Mechanosensitive ion channel protein 9 (MSL9), Arabidopsis thaliana

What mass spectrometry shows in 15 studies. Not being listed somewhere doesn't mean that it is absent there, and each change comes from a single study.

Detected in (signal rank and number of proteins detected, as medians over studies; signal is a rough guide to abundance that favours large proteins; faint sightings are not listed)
* root	#1400 of 5700 (6 studies, 550 to 3000)
* seedling	#2200 of 4900 (3 studies, 1800 to 2300)
* seed	#4400 of 7800 (1 study)

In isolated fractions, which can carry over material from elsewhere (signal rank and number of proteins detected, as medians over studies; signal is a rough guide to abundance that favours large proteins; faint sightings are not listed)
* root, plasma membrane	#390 of 4800 (1 study)

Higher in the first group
* imbibed (48 h) vs after-ripened seeds, monosomal fraction — seeds of Arabidopsis thaliana accession Cvi-0 — 5x (n=3)
* carbon starvation vs control with carbon — Arabidopsis thaliana Col-0 plants — 6.1x (n=4)
* nitrogen starvation vs control with nitrogen — Arabidopsis thaliana Col-0 plants — 2.7x (n=4)
* nitrogen starvation vs control with nitrogen, in atg5 knockout — Arabidopsis thaliana plants — 1.7x (n=4)
* carbon starvation vs control with carbon, in atg7 knockout — Arabidopsis thaliana plants — 4.9x (n=4); this study has 2 more such comparisons

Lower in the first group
* 24 h white light vs 0 h (etiolated) — whole seedlings of Arabidopsis thaliana Col-0 grown 3 days in the dark — 1.6x (n=3)
* 72 h white light vs 0 h (etiolated) — whole seedlings of Arabidopsis thaliana Col-0 grown 3 days in the dark — 1.6x (n=3)
* 96 h white light vs 0 h (etiolated) — whole seedlings of Arabidopsis thaliana Col-0 grown 3 days in the dark — 1.8x (n=3)

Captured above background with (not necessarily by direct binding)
* CASP1-TurboID vs cytosolic TurboID — streptavidin pull-downs from roots of Arabidopsis thaliana seedlings fed biotin — 17x (n=3)
* TurboID-YFP-LTI6b pull-down vs no-bait background control, in Col-0 — streptavidin pull-downs from 5-day-old Arabidopsis thaliana whole seedlings — quantified only in Col-0 LTI6b bait (n=3)
* TurboID-YFP-LTI6b pull-down vs untagged Col-0 background — streptavidin pull-downs from biotin-treated Col-0 seedlings expressing TurboID-YFP-LTI6b vs streptavidin pull-downs from biotin-treated Col-0 seedlings without TurboID construct — quantified only in LTI6b in Col-0 (n=3)
* TurboID-YFP-LTI6b pull-down vs untagged rhm1-1 background — streptavidin pull-downs from biotin-treated rhm1-1 mutant seedlings expressing TurboID-YFP-LTI6b vs streptavidin pull-downs from biotin-treated rhm1-1 mutant seedlings without TurboID construct — quantified only in LTI6b in rhm1-1 (n=3)
* TurboID-YFP-REM1.2 vs Col-0 without TurboID, both in control medium — streptavidin pull-downs of biotinylated proteins from five-day-old Arabidopsis thaliana seedlings — quantified only in REM1.2 control (n=3)